Ppil2, RING-type E3 ubiquitin-protein ligase PPIL2, Mus musculus [Q9D787]

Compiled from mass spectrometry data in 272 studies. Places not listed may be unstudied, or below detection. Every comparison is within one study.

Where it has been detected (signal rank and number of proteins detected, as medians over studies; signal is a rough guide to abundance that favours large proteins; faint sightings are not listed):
spermatocytes; no. 990 of 7000 (1 study)
spermatogonia; no. 1100 of 7300 (1 study)
lymph node T cells; no. 1500 of 7000 (1 study)
T cells; no. 1400 of 6100 (3 studies, 1300 to 3600)
blood progenitor cells; no. 1700 of 8300 (1 study)
activated splenocytes; no. 1400 of 5000 (1 study)
spinal cord macrophages; no. 1900 of 8400 (1 study)
ML-1 cells; no. 1700 of 7000 (1 study)
CD4+ T cells; no. 1800 of 7100 (7 studies, 1200 to 2500)
lineage-negative bone marrow cells; no. 1400 of 4000 (1 study)
MH22a cells; no. 1800 of 6300 (1 study)
naive CD8+ T cells; no. 1500 of 4700 (2 studies, 1400 to 1700)
embryo head; no. 1900 of 7400 (1 study)
B16-F10 cells; no. 2000 of 7400 (1 study)
Th2 cells; no. 2000 of 7200 (2 studies, 2000 to 2100)
pancreatic cancer organoids; no. 1800 of 5100 (1 study)
MIN6 cells; no. 2300 of 8300 (1 study)
posterior presomitic mesoderm; no. 2200 of 7400 (1 study)
somites; no. 2200 of 7500 (1 study)
anterior presomitic mesoderm; no. 2300 of 7500 (1 study)
spinal cord stem cell cultures; no. 1800 of 4900 (1 study)
thymus; no. 2300 of 7800 (3 studies, 2100 to 2500)
leukemia stem cells; no. 2100 of 6100 (2 studies, 2000 to 2200)
Th17 cells; no. 2100 of 6000 (1 study)
preCFU-E bone marrow progenitors; no. 1800 of 4400 (1 study)
spleen B cells; no. 2100 of 5900 (2 studies, 1800 to 2300)
preMegE bone marrow progenitors; no. 1800 of 4200 (1 study)
CD8+ T cells; no. 2300 of 6700 (11 studies, middle half 1800 to 2600)
BMA3.1A7 cells; no. 2100 of 5500 (1 study)
B cells; no. 2200 of 6000 (3 studies, 1300 to 2400)
neocortex; no. 2000 of 5100 (1 study)
bone marrow pro/pre-B cells; no. 1900 of 4200 (1 study)
natural killer cells; no. 2000 of 4600 (2 studies, 1500 to 2500)
spleen T cells; no. 1700 of 3300 (1 study)
J774A.1 cells; no. 2300 of 5900 (1 study)
activated B cells; no. 2600 of 7800 (2 studies, 2300 to 2900)
retinal progenitor cells; no. 2100 of 4700 (1 study)
colon epithelial cells; no. 2600 of 7300 (2 studies, 2000 to 3100)
embryo; no. 2300 of 5700 (1 study)
E0771 cells; no. 2400 of 6000 (1 study)
N9 microglia; no. 2500 of 6300 (1 study)
round spermatids; no. 2500 of 6100 (2 studies, 2000 to 3000)
microglia; no. 2600 of 7000 (5 studies, 1300 to 3400)
induced regulatory T cells; no. 2000 of 3800 (1 study)
head; no. 2400 of 5800 (1 study)
RAW264.7 cells; no. 2400 of 5500 (2 studies, 2300 to 2500)
hematopoietic progenitor cells; no. 2600 of 6600 (1 study)
colon epithelium (Mus musculus with Citrobacter rodentium); no. 2600 of 6300 (1 study)
neural stem cells; no. 2600 of 6500 (2 studies, 2500 to 2700)
cytotoxic T cells; no. 2700 of 6600 (5 studies, 2400 to 3000)
podocytes; no. 2900 of 7400 (1 study)
cortical neurons (Mus musculus with West Nile virus); no. 2300 of 4800 (1 study)
pre-B cells; no. 1900 of 3000 (2 studies, 1700 to 2000)
MutuDC cells; no. 2700 of 6400 (1 study)
MEF cells; no. 2400 of 5100 (1 study)
NSC-34 cells; no. 2700 of 6300 (1 study)
embryonic stem cells; no. 2500 of 5200 (21 studies, middle half 2200 to 2900)
pluripotent stem cells; no. 2900 of 7000 (1 study)
retina; no. 2700 of 6100 (5 studies, 2300 to 4600)
marginal zone B cells; no. 2500 of 4900 (1 study)
cardiac outflow tract; no. 2800 of 6200 (1 study)
splenic marginal zone B cells; no. 2500 of 4900 (1 study)
bone marrow; no. 3100 of 7600 (2 studies, 2800 to 3400)
skin fibroblasts; no. 2600 of 5400 (1 study)
bone marrow inflammatory monocytes; no. 3000 of 6700 (1 study)
AML cells; no. 2700 of 5600 (1 study)
mast cells; no. 2900 of 6600 (1 study)
cortical neurons; no. 2900 of 6200 (4 studies, 2100 to 3500)
iKras PDAC cells; no. 2600 of 5100 (1 study)
bone marrow-derived macrophages; no. 2900 of 6300 (6 studies, 2200 to 4400)
T-cell blasts; no. 2400 of 4100 (1 study)
fibroblasts; no. 3000 of 6400 (2 studies, 2500 to 3400)
blood basophils; no. 2300 of 3700 (1 study)
immortalized bone marrow-derived macrophages; no. 2700 of 5100 (3 studies, 2200 to 2900)
Ba/F3 cells; no. 2800 of 5300 (2 studies, 2700 to 2800)
naive CD4+ T cells; no. 2500 of 4500 (1 study)
spinal cord neural stem cells; no. 2800 of 5400 (1 study)
peritoneal exudate cells; no. 2600 of 4700 (1 study)
CLU177 cells; no. 2500 of 4100 (1 study)
neural retina; no. 3000 of 6200 (2 studies, 2800 to 3200)
activated CD4+ T cells; no. 2600 of 4600 (2 studies, 2100 to 3100)
inhibitory forebrain neurons; no. 2400 of 3800 (1 study)
forebrain excitatory neurons; no. 2700 of 4700 (1 study)
embryonic cerebral cortex; no. 3100 of 6200 (2 studies, 2900 to 3200)
immortalized macrophages; no. 2800 of 4900 (1 study)
mIMCD-3 cells; no. 2800 of 5100 (2 studies, 2200 to 3400)
small cell lung cancer cells; no. 3000 of 5700 (1 study)
bone marrow neutrophils; no. 2600 of 4200 (1 study)
spleen; no. 3500 of 7500 (9 studies, middle half 2200 to 3700)
ovary; no. 3300 of 6900 (2 studies, 3300 to 3400)
embryonic fibroblasts; no. 3300 of 6700 (13 studies, middle half 2500 to 4100)
IMG microglial cells; no. 3600 of 7700 (2 studies, 3500 to 3800)
GT1-7 cells; no. 2700 of 4200 (1 study)
blastocyst; no. 2800 of 4400 (3 studies, 2200 to 2900)
kidney medullary cells; no. 2700 of 4200 (1 study)
gastruloids; no. 3000 of 5000 (1 study)
forebrain; no. 3700 of 7600 (1 study)
NIH-3T3 cells; no. 3200 of 5700 (5 studies, 2600 to 3900)
cortical astrocytes; no. 3400 of 6500 (1 study)
liver; no. 3400 of 6400 (24 studies, middle half 2900 to 4200)
small intestine; no. 3300 of 6000 (2 studies)
BV-2 cells; no. 3400 of 6200 (3 studies, 2000 to 5000)
liver sinusoidal endothelial cells; no. 3500 of 6500 (1 study)
glomeruli; no. 4300 of 9700 (1 study)
bone marrow monocytes; no. 2800 of 4100 (1 study)
testis; no. 3900 of 7800 (4 studies, 3100 to 5500)
kidney; no. 3900 of 8100 (4 studies, 3200 to 5200)
cancer-associated fibroblasts; no. 3300 of 5500 (1 study)
tenocytes; no. 3500 of 6200 (1 study)
hepatocytes; no. 4000 of 7700 (2 studies, 2900 to 5000)
preosteoclasts; no. 3400 of 5600 (1 study)
muscle stem cells; no. 3500 of 5900 (2 studies, 3300 to 3600)
Hepa 1-6 cells; no. 3000 of 4500 (1 study)
Hoxb8 progenitor cells; no. 3200 of 4800 (1 study)
LM3 cells; no. 3500 of 5800 (1 study)
intestinal organoids; no. 3400 of 5300 (2 studies, 3200 to 3700)
striatum; no. 4500 of 8800 (1 study)
hepatoma cells; no. 4400 of 8600 (1 study)
hippocampus; no. 4400 of 8400 (1 study)
γδT17 cells; no. 3700 of 6100 (1 study)
CGR8 cells; no. 3700 of 6000 (1 study)
Neuro-2a cells; no. 4100 of 7200 (2 studies, 4000 to 4200)
pancreatic epithelial cells; no. 3700 of 5400 (1 study)
peritoneal macrophages; no. 4100 of 6800 (1 study)
blood myeloid cells; no. 3900 of 6000 (1 study)
kidney glomerulus; no. 4800 of 8800 (1 study)
paw skin; no. 4300 of 6900 (2 studies, 3800 to 4800)
cultured microglia; no. 4300 of 7000 (1 study)
splenic red pulp macrophages; no. 4200 of 6400 (1 study)
brain; no. 4500 of 7400 (5 studies, 3700 to 5400)
lung; no. 4800 of 8400 (5 studies, 3700 to 6100)
pancreatic cancer cells; no. 4500 of 7100 (1 study)
primary myoblasts; no. 4200 of 6000 (1 study)
stomach; no. 4600 of 7100 (1 study)
cerebral cortex; no. 5100 of 8600 (1 study)
colon; no. 5200 of 8800 (3 studies, 4100 to 5400)
astrocytes; no. 4600 of 6800 (2 studies, 4200 to 5100)
large intestine; no. 4900 of 7300 (1 study)
pancreas; no. 5100 of 7900 (1 study)
C2C12 cells; no. 4900 of 7200 (1 study)
brain endothelial cells; no. 5000 of 7200 (1 study)
gonadal white adipocytes; no. 5100 of 7600 (1 study)
brown adipose tissue; no. 5400 of 7900 (1 study)
visceral adipose tissue; no. 5700 of 8700 (1 study)
thalamus; no. 5800 of 8800 (1 study)
subcutaneous adipose tissue; no. 5900 of 8700 (1 study)
primary neurons; no. 6400 of 9200 (1 study)

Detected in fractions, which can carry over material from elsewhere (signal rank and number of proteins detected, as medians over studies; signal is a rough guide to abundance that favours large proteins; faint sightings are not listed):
liver, pericentric heterochromatin; no. 360 of 2100 (1 study)
RAW264.7 cells, phagosomes; no. 610 of 2800 (1 study)
embryonic stem cells, nuclear extract; no. 760 of 3800 (1 study)
brain, pericentric heterochromatin; no. 760 of 2800 (1 study)
embryonic stem cells, chromatin; no. 880 of 3500 (3 studies, 850 to 1200)
early differentiated embryonic stem cells, chromatin; no. 980 of 4200 (1 study)
liver, nucleus; no. 810 of 2800 (1 study)
embryonic stem cells, nucleus; no. 1300 of 6700 (1 study)
epiblast stem cells, chromatin; no. 1000 of 4000 (1 study)
bone marrow, cytoplasm; no. 1800 of 8000 (1 study)
brain microvessels, microvascular fragments; no. 2100 of 9100 (1 study)

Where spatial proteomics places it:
nucleus, non-chromatin; E14TG2a cells
nucleus; liver

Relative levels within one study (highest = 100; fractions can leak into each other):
blastocyst 100, morula 38, late 1-cell embryo 37, 8-cell embryo 33, down to 4-cell embryo 20
liver pericentric heterochromatin 100, brain pericentric heterochromatin 29, liver nucleus 19, brain nucleus 6
microglia 100, cultured microglia 25, BV-2 cells 18
small intestine 100, bone marrow 61, spleen 54, liver 41, down to lung 31
fractions of neural stem cells: nucleus 100, whole 60, cytosol 38

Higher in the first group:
LPS + IL-4 stimulation vs naive — primary B cells from mouse lymph nodes, activated in culture — 1.8-fold (n=3)
blastocyst vs full-grown oocyte — blastocysts from C57BL/6J female x PWK/PhJ male mice, cultured in vitro from 8-cell embryos vs full-grown oocytes of C57BL/6J female mice — quantified only in Blastocyst (n=2)
high-fat diet vs normal chow diet — interscapular brown adipose tissue of mice — 1.3-fold (n=4)
10 µM remdesivir vs infected DMSO control — mouse H2.35 liver epithelial cells — 2.8-fold (n=3)
LPS (6 h) vs untreated, in MARCKS knockout cells — immortalized mouse macrophages with CRISPR MARCKS knockout — 1.8-fold (n=3)
tirapazamine-resistant subline (kept in 5 µM tirapazamine) vs parental line — mouse MH22a hepatoma cells — 1.4-fold (n=3)
valinomycin with oleic acid vs valinomycin alone — mouse NIH-3T3 fibroblasts — quantified only in Valinomycin + oleic acid (n=3)

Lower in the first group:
4 weeks vs 1 week of age — brain of C57BL/6J mice — 1.6-fold (n=9)
CHIR99021 only (PD0325901 withdrawn) for 3 days vs 2iL — mouse E14Tg2a embryonic stem cells — 1.6-fold (n=3)
Pam3CSK4 priming then transfected Kdo2-lipid A vs untreated — immortalized bone-marrow-derived macrophages from mice — 3.2-fold (n=3)
poly(I:C) (10 µg/ml, 24 h) vs untrained — macrophages differentiated in culture from mouse Hoxb8 progenitors with M-CSF — 1.8-fold (n=4)
IL-4 and IL-33 vs untreated — cultured primary mouse mast cells — 1.5-fold (n=4)
IgE, IL-4 and IL-33 vs untreated — cultured primary mouse mast cells — 1.6-fold (n=4)
valinomycin vs vehicle — mouse NIH-3T3 fibroblasts — quantified only in DMSO control (n=3)
postnatal day 15 vs day 10 — oocytes isolated from mouse ovaries — 15-fold (n=6)
zygotene vs leptotene spermatocytes — sorted male germ cells from mouse testis — 1.6-fold (n=3)
early pachytene vs zygotene spermatocytes — sorted male germ cells from mouse testis — 1.6-fold (n=3)

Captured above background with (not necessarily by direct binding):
HA-IKZF1 wild-type pull-down vs control cells pull-down — anti-HA pull-downs from mouse B3 pre-B cells — 72-fold (n=3)
CD3ζ-OST pull-down vs untagged control, both stimulated with N4 for 300 s — Strep-Tactin pull-downs from short-term expanded OT-I CD8+ T cells of mice — quantified only in CD3z bait N4 300 s (n=3)
CD3ζ-OST pull-down vs untagged control, both stimulated with G4 for 30 s — Strep-Tactin pull-downs from short-term expanded OT-I CD8+ T cells of mice — quantified only in CD3z bait G4 30 s (n=3)
C15-TurboID proximity labeling vs 802-TurboID control — streptavidin pull-downs from mouse cells expressing ectromelia virus C15 protein constructs — 2.2-fold (n=5)
GR ChIP vs IgG ChIP, high-fat diet — anti-GR chromatin pull-downs from liver of mice on a high-fat diet vs anti-IgG chromatin pull-downs from liver of mice on a high-fat diet — quantified only in HF GR (n=3)
TRF2 ChIP vs IgG ChIP — ChIP pull-downs of crosslinked chromatin from mouse liver — 6.3-fold (n=4)
CLOCK pull-down vs IgG control, ZT7 — chromatin immunoprecipitates from formaldehyde-crosslinked liver of C57BL/6N mice — 3.4-fold (n=4)
PROX1 pull-down vs control IgG — anti-PROX1 and control IgG chromatin pull-downs from crosslinked nuclear extracts of liver of adult C57BL/6N mice — quantified only in PROX1 (n=4)

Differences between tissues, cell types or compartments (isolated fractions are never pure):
kidney vs liver, ZT4 — Mus musculus nuclear extract — 2.7-fold lower (n=3)
kidney vs liver, ZT7 — Mus musculus nuclear extract — 2.3-fold lower (n=3)
liver vs brain — Mus musculus — 1.4-fold higher (n=2)
lung vs liver, ZT7 — Mus musculus nuclear extract — 2.6-fold lower (n=3)
nucleus vs whole cell input — mouse neural stem cells — 1.6-fold higher (n=4)
nucleus vs cytosol — mouse neural stem cells — 2.4-fold higher (n=4)
outer nuclear layer vs photoreceptor segments, in control mice — Mus musculus — 11-fold higher (n=6)
thymus vs spleen — Mus musculus — 3.1-fold higher (n=3)